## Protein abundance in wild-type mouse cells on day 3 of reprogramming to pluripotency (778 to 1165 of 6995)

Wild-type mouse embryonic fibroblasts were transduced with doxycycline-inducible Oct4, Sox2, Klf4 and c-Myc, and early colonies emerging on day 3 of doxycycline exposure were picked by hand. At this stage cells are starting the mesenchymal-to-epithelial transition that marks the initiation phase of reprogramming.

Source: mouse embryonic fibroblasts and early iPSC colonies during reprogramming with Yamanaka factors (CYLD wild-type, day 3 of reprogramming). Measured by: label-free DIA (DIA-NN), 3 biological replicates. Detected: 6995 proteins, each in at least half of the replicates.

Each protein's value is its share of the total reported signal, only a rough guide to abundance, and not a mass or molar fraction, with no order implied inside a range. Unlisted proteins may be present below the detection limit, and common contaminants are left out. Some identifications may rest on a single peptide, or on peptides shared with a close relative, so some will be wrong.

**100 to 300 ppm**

| symbol | protein |
| --- | --- |
| 0610012G03Rik | RIKEN cDNA 0610012G03 gene |
| 4931408C20Rik | RIKEN cDNA 4931408C20 gene |
| Abcb1b | ATP-dependent translocase ABCB1 |
| Abcf2 | ATP-binding cassette sub-family F member 2 |
| Abhd16a | Phosphatidylserine lipase ABHD16A |
| Abi1 | Abl interactor 1 |
| Acaa1a | 3-ketoacyl-CoA thiolase A, peroxisomal |
| Acaca | Acetyl-CoA carboxylase 1 |
| Acadl | Long-chain specific acyl-CoA dehydrogenase, mitochondrial |
| Acadvl | Very long-chain specific acyl-CoA dehydrogenase, mitochondrial |
| Actr1a | Alpha-centractin |
| Acy1 | Aminoacylase-1 |
| Adk | Adenosine kinase |
| Adss2 | Adenylosuccinate synthetase isozyme 2 |
| Agk | Acylglycerol kinase, mitochondrial |
| Ahsa1 | Activator of 90 kDa heat shock protein ATPase homolog 1 |
| Aimp2 | Aminoacyl tRNA synthase complex-interacting multifunctional protein 2 |
| Ak1 | Adenylate kinase isoenzyme 1 |
| Akap12 | A-kinase anchor protein 12 |
| Akr1b8 | Aldose reductase-related protein 2 |
| Aldh3a1 | Aldehyde dehydrogenase, dimeric NADP-preferring |
| Anxa8 | Annexin A8 |
| Ap1b1/Ap2b1 | AP-1 complex subunit beta-1 |
| Ap2a2 | AP-2 complex subunit alpha-2 |
| Ap2b1 | AP-2 complex subunit beta |
| Ap2m1 | AP-2 complex subunit mu |
| Apex1 | DNA repair nuclease/redox regulator APEX1 |
| Api5 | Apoptosis inhibitor 5 |
| Arap1 | Arf-GAP with Rho-GAP domain, ANK repeat and PH domain-containing protein 1 |
| Arcn1 | Coatomer subunit delta |
| Arf4/Arf5 | ADP-ribosylation factor 4 |
| Arhgap1 | Rho GTPase-activating protein 1 |
| Arl1 | ADP-ribosylation factor-like protein 1 |
| Arpc3 | Actin-related protein 2/3 complex subunit 3 |
| Arpc4 | Actin-related protein 2/3 complex subunit 4 |
| Ass1 | Argininosuccinate synthase |
| Atp6ap1 | V-type proton ATPase subunit S1 |
| Avil | Advillin |
| B2m | Beta-2-microglobulin |
| Bag2 | BAG family molecular chaperone regulator 2 |
| Bax | Apoptosis regulator BAX |
| Bcap31 | B-cell receptor-associated protein 31 |
| Bms1 | BMS1 homolog, ribosome assembly protein (Yeast) |
| Bola2 | BolA-like protein 2 |
| Bub3 | Mitotic checkpoint protein BUB3 |
| Bzw2 | eIF5-mimic protein 1 |
| Capg | Macrophage-capping protein |
| Capza1 | F-actin-capping protein subunit alpha-1 |
| Capza2 | F-actin-capping protein subunit alpha-2 |
| Cbr3 | Carbonyl reductase [NADPH] 3 |
| Ccar1 | Cell division cycle and apoptosis regulator protein 1 |
| Ccdc22 | Coiled-coil domain-containing protein 22 |
| Cd81 | CD81 antigen |
| Cd9 | CD9 antigen |
| Cdkn1a | Cyclin-dependent kinase inhibitor 1 |
| Chchd5 | Coiled-coil-helix-coiled-coil-helix domain-containing protein 5 |
| Chd4 | Chromodomain-helicase-DNA-binding protein 4 |
| Chordc1 | Cysteine and histidine-rich domain-containing protein 1 |
| Chtop | Chromatin target of PRMT1 protein |
| Clpp | ATP-dependent Clp protease proteolytic subunit, mitochondrial |
| Clybl | Citramalyl-CoA lyase, mitochondrial |
| Cndp2 | Cytosolic non-specific dipeptidase |
| Cnn2 | Calponin-2 |
| Col1a1 | Collagen alpha-1(I) chain |
| Col6a1 | Collagen alpha-1(VI) chain |
| Copa | Coatomer subunit alpha |
| Cops5 | COP9 signalosome complex subunit 5 |
| Cpne1 | Copine-1 |
| Cpne3 | Copine-3 |
| Crabp2/Crabp1 | Cellular retinoic acid-binding protein 2 |
| Cstb | Cystatin-B |
| Ctnna1 | Catenin alpha-1 |
| Ctps1 | CTP synthase 1 |
| Ctsc | Dipeptidyl peptidase 1 |
| Ctsl | Procathepsin L |
| Ctsz | Cathepsin Z |
| Cttn | Src substrate cortactin |
| Cyb5r3 | NADH-cytochrome b5 reductase 3 |
| Cyc1 | Cytochrome c1, heme protein, mitochondrial |
| Dbnl | Drebrin-like protein |
| Dbt | Lipoamide acyltransferase component of branched-chain alpha-keto acid dehydrogenase complex, mitochondrial |
| Dcaf13 | DDB1- and CUL4-associated factor 13 |
| Ddah1 | N(G),N(G)-dimethylarginine dimethylaminohydrolase 1 |
| Ddost | Dolichyl-diphosphooligosaccharide--protein glycosyltransferase 48 kDa subunit |
| Ddx19a | ATP-dependent RNA helicase DDX19A |
| Dek | Protein DEK |
| Dhrs1 | Dehydrogenase/reductase SDR family member 1 |
| Dlat | Dihydrolipoyllysine-residue acetyltransferase component of pyruvate dehydrogenase complex, mitochondrial |
| Dld | Dihydrolipoyl dehydrogenase, mitochondrial |
| Dlst | Dihydrolipoyllysine-residue succinyltransferase component of 2-oxoglutarate dehydrogenase complex, mitochondrial |
| Dnajc8 | DnaJ homolog subfamily C member 8 |
| Dnm1/Dnm2 | Dynamin-1 |
| Dnpep | Aspartyl aminopeptidase |
| Dpp3 | Dipeptidyl peptidase 3 |
| Drg1/Drg2 | Developmentally-regulated GTP-binding protein 1 |
| Dync1i2 | Cytoplasmic dynein 1 intermediate chain 2 |
| Dync1li2 | Cytoplasmic dynein 1 light intermediate chain 2 |
| Dynll1/Dynll2 | Dynein light chain 1, cytoplasmic |
| Edf1 | Endothelial differentiation-related factor 1 |
| Eef1e1 | Eukaryotic translation elongation factor 1 epsilon-1 |
| Eif1/Eif1b | Eukaryotic translation initiation factor 1 |
| Eif2a | Eukaryotic translation initiation factor 2A |
| Eif3j1/Eif3j2 | Eukaryotic translation initiation factor 3 subunit J-A |
| Eif4g2 | Eukaryotic translation initiation factor 4 gamma 2 |
| Eif5b | Eukaryotic translation initiation factor 5B |
| Elob | Elongin-B |
| Elp1 | Elongator complex protein 1 |
| Emc6 | ER membrane protein complex subunit 6 |
| Ephx1 | Epoxide hydrolase 1 |
| Eppk1 | Epiplakin |
| Etfa | Electron transfer flavoprotein subunit alpha, mitochondrial |
| Exo1 | Exonuclease 1 |
| Exosc6 | Exosome complex component MTR3 |
| Fah | Fumarylacetoacetase |
| Fbll1 | RNA 2'-O-methyltransferase FBLL1 |
| Fen1 | Flap endonuclease 1 |
| Fermt2 | Fermitin family homolog 2 |
| Fkbp3 | Peptidyl-prolyl cis-trans isomerase FKBP3 |
| Ftsj3 | pre-rRNA 2'-O-ribose RNA methyltransferase FTSJ3 |
| Fxr1 | RNA-binding protein FXR1 |
| Gale | UDP-glucose 4-epimerase |
| Galnt2 | Polypeptide N-acetylgalactosaminyltransferase 2 |
| Gapvd1 | GTPase-activating protein and VPS9 domain-containing protein 1 |
| Gatad1 | GATA zinc finger domain-containing protein 1 |
| Gcat | 2-amino-3-ketobutyrate coenzyme A ligase, mitochondrial |
| Gclm | Glutamate--cysteine ligase regulatory subunit |
| Gfm1 | Elongation factor G, mitochondrial |
| Gfm2 | Ribosome-releasing factor 2, mitochondrial |
| Glipr2 | Golgi-associated plant pathogenesis-related protein 1 |
| Glo1 | Lactoylglutathione lyase |
| Gmeb2 | Glucocorticoid modulatory element-binding protein 2 |
| Gnai3 | Guanine nucleotide-binding protein G(i) subunit alpha-3 |
| Gnb2 | Guanine nucleotide-binding protein G(I)/G(S)/G(T) subunit beta-2 |
| Gng12 | Guanine nucleotide-binding protein G(I)/G(S)/G(O) subunit gamma-12 |
| Gnl3 | Guanine nucleotide-binding protein-like 3 |
| Golgb1 | Golgi autoantigen, golgin subfamily b, macrogolgin 1 |
| Gorasp2 | Golgi reassembly-stacking protein 2 |
| Grwd1 | Glutamate-rich WD repeat-containing protein 1 |
| Gtpbp4 | GTP-binding protein 4 |
| Hadhb | Trifunctional enzyme subunit beta, mitochondrial |
| Hint1 | Adenosine 5'-monophosphoramidase HINT1 |
| Hk1 | Hexokinase-1 |
| Hmbs | Porphobilinogen deaminase |
| Hmgb3 | High mobility group protein B3 |
| Hmgcs1 | Hydroxymethylglutaryl-CoA synthase, cytoplasmic |
| Hmgn2 | Non-histone chromosomal protein HMG-17 |
| Hnrnpd | Heterogeneous nuclear ribonucleoprotein D0 |
| Hnrnpdl | Heterogeneous nuclear ribonucleoprotein D-like |
| Hspa12b | Heat shock 70 kDa protein 12B |
| Hspb1 | Heat shock protein beta-1 |
| Huwe1 | E3 ubiquitin-protein ligase HUWE1 |
| Idh1 | Isocitrate dehydrogenase [NADP] cytoplasmic |
| Idh3b | Isocitrate dehydrogenase |
| Idi1 | Isopentenyl-diphosphate Delta-isomerase 1 |
| Ifitm2/Ifitm3 | Interferon-induced transmembrane protein 2 |
| Igf2bp2 | Insulin-like growth factor 2 mRNA-binding protein 2 |
| Igf2r | Cation-independent mannose-6-phosphate receptor |
| Imp3 | U3 small nucleolar ribonucleoprotein protein IMP3 |
| Impa1 | Inositol monophosphatase 1 |
| Ipo4 | Importin-4 |
| Khsrp | Far upstream element-binding protein 2 |
| Kif2a | Kinesin-like protein KIF2A |
| Kif5b | Kinesin-1 heavy chain |
| Kif7 | Kinesin-like protein KIF7 |
| Kpna4/Kpna3 | Importin subunit alpha-3 |
| Kpna6/Kpna1 | Importin subunit alpha-7 |
| Lamc1 | Laminin subunit gamma-1 |
| Lamp2 | Lysosome-associated membrane glycoprotein 2 |
| Lasp1 | LIM and SH3 domain protein 1 |
| Lbr | Delta(14)-sterol reductase LBR |
| Lrp1 | Prolow-density lipoprotein receptor-related protein 1 |
| Lrpprc | Leucine-rich PPR motif-containing protein, mitochondrial |
| Lsm12 | Protein LSM12 |
| Lsm4 | U6 snRNA-associated Sm-like protein LSm4 |
| Lta4h | Leukotriene A-4 hydrolase |
| Lxn | Latexin |
| Macf1 | Microtubule-actin cross-linking factor 1, isoforms 1/2/3/4 |
| Macroh2a1 | Core histone macro-H2A.1 |
| Man2a1 | Alpha-mannosidase 2 |
| Maoa | Amine oxidase [flavin-containing] A |
| Map1b | Microtubule-associated protein 1B |
| Mapk1 | Mitogen-activated protein kinase 1 |
| Mapk3 | Mitogen-activated protein kinase 3 |
| Mars1 | Methionine--tRNA ligase, cytoplasmic |
| Mat2b | Methionine adenosyltransferase 2 subunit beta |
| Mcm2 | DNA replication licensing factor MCM2 |
| Mcm6 | DNA replication licensing factor MCM6 |
| Mcm7 | DNA replication licensing factor MCM7 |
| Me2 | NAD-dependent malic enzyme, mitochondrial |
| Mesd | LRP chaperone MESD |
| Metap1 | Methionine aminopeptidase 1 |
| Mfge8 | Lactadherin |
| Mlec | Malectin |
| Mmut | Methylmalonyl-CoA mutase, mitochondrial |
| Mrpl22 | Large ribosomal subunit protein uL22m |
| Mrpl39 | Large ribosomal subunit protein mL39 |
| Mrpl47 | Large ribosomal subunit protein uL29m |
| Mrpl55 | Large ribosomal subunit protein mL55 |
| Mrps34 | Small ribosomal subunit protein mS34 |
| Mrps5 | Small ribosomal subunit protein uS5m |
| Mrto4 | mRNA turnover protein 4 homolog |
| Mtarc2 | Mitochondrial amidoxime reducing component 2 |
| Mtdh | Protein LYRIC |
| Mtrex | Exosome RNA helicase MTR4 |
| Mtx1 | Metaxin-1 |
| Myadm | Myeloid-associated differentiation marker |
| Myl6 | Myosin light polypeptide 6 |
| Myo1c | Unconventional myosin-Ic |
| Napa | Alpha-soluble NSF attachment protein |
| Nat10 | RNA cytidine acetyltransferase |
| Ncbp1 | Nuclear cap-binding protein subunit 1 |
| Nckap1 | Nck-associated protein 1 |
| Nedd8 | Ubiquitin-like protein NEDD8 |
| Nepro | Nucleolus and neural progenitor protein |
| Nes | Nestin |
| Nhp2 | H/ACA ribonucleoprotein complex subunit 2 |
| Nif3l1 | NIF3-like protein 1 |
| Nifk | MKI67 FHA domain-interacting nucleolar phosphoprotein |
| Nmt1 | Glycylpeptide N-tetradecanoyltransferase 1 |
| Nob1 | RNA-binding protein NOB1 |
| Npm3 | Nucleoplasmin-3 |
| Nsf | Vesicle-fusing ATPase |
| Nt5c | 5'(3')-deoxyribonucleotidase, cytosolic type |
| Nub1 | NEDD8 ultimate buster 1 |
| Nudc | Nuclear migration protein nudC |
| Numa1 | Nuclear mitotic apparatus protein 1 |
| Nup155 | Nuclear pore complex protein Nup155 |
| Nup205 | Nucleoporin 205 |
| Nup93 | Nuclear pore complex protein Nup93 |
| Ola1 | Obg-like ATPase 1 |
| Otub1 | Ubiquitin thioesterase OTUB1 |
| Oxsr1 | Serine/threonine-protein kinase OSR1 |
| P4ha1 | Prolyl 4-hydroxylase subunit alpha-1 |
| Pafah1b2 | Platelet-activating factor acetylhydrolase IB subunit alpha2 |
| Pak1ip1 | p21-activated protein kinase-interacting protein 1 |
| Pck2 | Phosphoenolpyruvate carboxykinase [GTP], mitochondrial |
| Pdcd11 | Protein RRP5 homolog |
| Pdlim7 | PDZ and LIM domain protein 7 |
| Pes1 | Pescadillo homolog |
| Pfkl | ATP-dependent 6-phosphofructokinase, liver type |
| Pfkp | ATP-dependent 6-phosphofructokinase, platelet type |
| Plpbp | Pyridoxal phosphate homeostasis protein |
| Pnn | Pinin |
| Pnpla8 | Calcium-independent phospholipase A2-gamma |
| Poglut2 | Protein O-glucosyltransferase 2 |
| Poldip3 | Polymerase delta-interacting protein 3 |
| Ppfibp1 | Liprin-beta-1 |
| Ppic | Peptidyl-prolyl cis-trans isomerase C |
| Ppil1 | Peptidyl-prolyl cis-trans isomerase-like 1 |
| Ppp2r2a | Serine/threonine-protein phosphatase 2A 55 kDa regulatory subunit B alpha isoform |
| Prdx4 | Peroxiredoxin-4 |
| Prep | Prolyl endopeptidase |
| Prmt5 | Protein arginine N-methyltransferase 5 |
| Prpf3 | U4/U6 small nuclear ribonucleoprotein Prp3 |
| Prpf8 | Pre-mRNA-processing-splicing factor 8 |
| Prph/Vim | Peripherin |
| Prps2 | Ribose-phosphate pyrophosphokinase 2 |
| Prpsap2/Prpsap1 | Phosphoribosyl pyrophosphate synthase-associated protein 2 |
| Prune2 | Protein prune homolog 2 |
| Psip1 | PC4 and SFRS1-interacting protein |
| Psma2 | Proteasome subunit alpha type-2 |
| Psmb1 | Proteasome subunit beta type-1 |
| Psmb2 | Proteasome subunit beta type-2 |
| Psmb4 | Proteasome subunit beta type-4 |
| Psmc5 | 26S proteasome regulatory subunit 8 |
| Psmd13 | 26S proteasome non-ATPase regulatory subunit 13 |
| Psmd3 | 26S proteasome non-ATPase regulatory subunit 3 |
| Psph | Phosphoserine phosphatase |
| Ptgr3 | Prostaglandin reductase-3 |
| Pus7 | Pseudouridylate synthase 7 homolog |
| Pwp1 | Periodic tryptophan protein 1 homolog |
| Pycr3 | Pyrroline-5-carboxylate reductase 3 |
| Pygb | Glycogen phosphorylase, brain form |
| Q8CDN1 | Uncharacterized protein C3orf20 homolog |
| Q9D937 | Uncharacterized protein C11orf98 homolog |
| Rab11a | Ras-related protein Rab-11A |
| Rab18 | Ras-related protein Rab-18 |
| Rab2a | Ras-related protein Rab-2A |
| Rab33b | Ras-related protein Rab-33B |
| Rab3d/Rab8a/Rab8b/… | Ras-related protein Rab-3D |
| Rab6a | Ras-related protein Rab-6A |
| Rad23a/Rad23b | UV excision repair protein RAD23 homolog A |
| Rad23b | UV excision repair protein RAD23 homolog B |
| Rae1 | mRNA export factor |
| Ralb | Ras-related protein Ral-B |
| Raver1 | Ribonucleoprotein PTB-binding 1 |
| Rbm25 | RNA-binding protein 25 |
| Rbm28 | RNA-binding protein 28 |
| Rbm39 | RNA-binding protein 39 |
| Rcl1 | RNA 3'-terminal phosphate cyclase-like protein |
| Rcor2/Rbmx | REST corepressor 2 |
| Rdx | Radixin |
| Rer1 | Protein RER1 |
| Rpf2 | Ribosome production factor 2 homolog |
| Rpn2 | Dolichyl-diphosphooligosaccharide--protein glycosyltransferase subunit 2 |
| RtcA | RNA 3'-terminal phosphate cyclase |
| Rtn3 | Reticulon-3 |
| S100a11 | Protein S100-A11 |
| Samm50 | Sorting and assembly machinery component 50 homolog |
| Sar1b | Small COPII coat GTPase SAR1B |
| Sarnp | SAP domain-containing ribonucleoprotein |
| Sdhb | Succinate dehydrogenase [ubiquinone] iron-sulfur subunit, mitochondrial |
| Sec24c | Sec24-related gene family, member C (S. cerevisiae) |
| Sec31a | Protein transport protein Sec31A |
| Sec62 | Translocation protein SEC62 |
| Seh1l | Nucleoporin SEH1 |
| Septin9 | Septin-9 |
| Serpine2 | Glia-derived nexin |
| Sf3a1 | Splicing factor 3A subunit 1 |
| Sf3a2 | Splicing factor 3A subunit 2 |
| Sf3b2 | Splicing factor 3B subunit 2 |
| Sfxn1 | Sideroflexin-1 |
| Sh3bgrl | Adapter Sh3bgrl |
| Slc25a13 | Electrogenic aspartate/glutamate antiporter SLC25A13, mitochondrial |
| Slc25a24 | Mitochondrial adenyl nucleotide antiporter SLC25A24 |
| Slc35e3 | Solute carrier family 35 member E3 |
| Slc39a7 | Zinc transporter SLC39A7 |
| Slirp | SRA stem-loop-interacting RNA-binding protein, mitochondrial |
| Slk | STE20-like serine/threonine-protein kinase |
| Smarca5 | SWI/SNF-related matrix-associated actin-dependent regulator of chromatin subfamily A member 5 |
| Smc4 | Structural maintenance of chromosomes protein 4 |
| Smim15 | Small integral membrane protein 15 |
| Smu1 | WD40 repeat-containing protein SMU1 |
| Snrnp70 | U1 small nuclear ribonucleoprotein 70 kDa |
| Snrpa | U1 small nuclear ribonucleoprotein A |
| Snw1 | SNW domain-containing protein 1 |
| Snx12 | Sorting nexin-12 |
| Sod2 | Superoxide dismutase [Mn], mitochondrial |
| Spr | Sepiapterin reductase |
| Srp68 | Signal recognition particle subunit SRP68 |
| Ssr3 | Translocon-associated protein subunit gamma |
| St13 | Hsc70-interacting protein |
| Sub1 | Activated RNA polymerase II transcriptional coactivator p15 |
| Sucla2 | Succinate--CoA ligase [ADP-forming] subunit beta, mitochondrial |
| Sugt1 | Protein SGT1 homolog |
| Tbl3 | Transducin beta-like protein 3 |
| Tcerg1 | Transcription elongation regulator 1 |
| Tcof1 | Treacle protein |
| Tdh | L-threonine 3-dehydrogenase, mitochondrial |
| Tecr | Very-long-chain enoyl-CoA reductase |
| Tex10 | Testis-expressed protein 10 |
| Thop1 | Thimet oligopeptidase |
| Thy1 | Thy-1 membrane glycoprotein |
| Timm44 | Mitochondrial import inner membrane translocase subunit TIM44 |
| Tm9sf3 | Transmembrane 9 superfamily member 3 |
| Tm9sf4 | Transmembrane 9 superfamily member 4 |
| Tmed2 | Transmembrane emp24 domain-containing protein 2 |
| Tmem214 | Transmembrane protein 214 |
| Tmem43 | Transmembrane protein 43 |
| Tmx3 | Protein disulfide-isomerase TMX3 |
| Tnks1bp1 | 182 kDa tankyrase-1-binding protein |
| Tns1/Tns3/Tns2 | Tensin-1 |
| Tomm40 | Mitochondrial import receptor subunit TOM40 homolog |
| Tpp1 | Tripeptidyl-peptidase 1 |
| Tpp2 | Tripeptidyl-peptidase 2 |
| Trmt2a | tRNA (uracil-5-)-methyltransferase homolog A |
| Tsfm | Elongation factor Ts, mitochondrial |
| Tsr1 | Pre-rRNA-processing protein TSR1 homolog |
| Ttn | Titin |
| Tubb2a | Tubulin beta-2A chain |
| Tubb2b | Tubulin beta-2B chain |
| Txndc5 | Thioredoxin domain-containing protein 5 |
| Txnrd3 | Thioredoxin reductase 3 |
| U2af1 | Splicing factor U2AF 35 kDa subunit |
| Ube2k | Ubiquitin-conjugating enzyme E2 K |
| Ube2n | Ubiquitin-conjugating enzyme E2 N |
| Ubr4 | E3 ubiquitin-protein ligase UBR4 |
| Ufd1 | Ubiquitin recognition factor in ER-associated degradation protein 1 |
| Ugdh | UDP-glucose 6-dehydrogenase |
| Uggt1 | UDP-glucose:glycoprotein glucosyltransferase 1 |
| Unc45a | Protein unc-45 homolog A |
| Upf1 | Regulator of nonsense transcripts 1 |
| Usp15 | Ubiquitin carboxyl-terminal hydrolase 15 |
| Vdac3 | Non-selective voltage-gated ion channel VDAC3 |
| Vwa8 | von Willebrand factor A domain-containing protein 8 |
| Wars1 | Tryptophan--tRNA ligase, cytoplasmic |
| Wbp11 | WW domain-binding protein 11 |
| Wdr43 | WD repeat-containing protein 43 |
| Wdr6 | tRNA (34-2'-O)-methyltransferase regulator WDR6 |
| Wdr77 | Methylosome protein WDR77 |
| Xpo1 | Exportin-1 |
| Xrn2 | 5'-3' exoribonuclease 2 |
| Ybx3 | Y-box-binding protein 3 |
| Yme1l1 | ATP-dependent zinc metalloprotease YME1L1 |
| Ythdf2 | YTH domain-containing family protein 2 |
| Zc3h15 | Zinc finger CCCH domain-containing protein 15 |
| Znf593 | Zinc finger protein 593 |
| Znf622 | Cytoplasmic 60S subunit biogenesis factor ZNF622 |